## Arabidopsis thaliana TS2 (Threonine synthase 2, chloroplastic) [Q9SSP5]

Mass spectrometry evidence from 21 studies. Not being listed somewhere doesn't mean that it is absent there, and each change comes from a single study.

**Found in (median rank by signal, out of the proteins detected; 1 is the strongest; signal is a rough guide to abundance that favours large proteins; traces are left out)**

  cell suspension culture — no. 1300 of 4800 (1 study)
  whole plant — no. 2100 of 4900 (3 studies, 1900 to 7300)
  shoot — no. 2300 of 6000 (3 studies, 1700 to 4100)
  root — no. 2700 of 6600 (3 studies, 2400 to 2900)
  rosette — no. 1700 of 2500 (1 study)
  seedling — no. 2400 of 4300 (9 studies, middle half 1800 to 2500)
  leaf — no. 2200 of 3500 (2 studies, 1900 to 2600)

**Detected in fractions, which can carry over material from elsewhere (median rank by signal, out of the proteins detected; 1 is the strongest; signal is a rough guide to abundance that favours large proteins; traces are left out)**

  cell suspension culture, soluble fraction — no. 1400 of 6000 (1 study)

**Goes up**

  Arabidopsis thaliana Col-0 plants | nitrogen starvation vs control with nitrogen | 1.8× (n=4)
  Arabidopsis thaliana plants | nitrogen starvation vs control with nitrogen, in atg5 knockout | 1.6× (n=4)

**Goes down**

  leaves of 28-day-old Arabidopsis thaliana plants | pNHP1 line vs wild type | 1.6× (n=3)
  leaves of 28-day-old Arabidopsis thaliana plants | pNHP2 line vs wild type | 1.7× (n=3)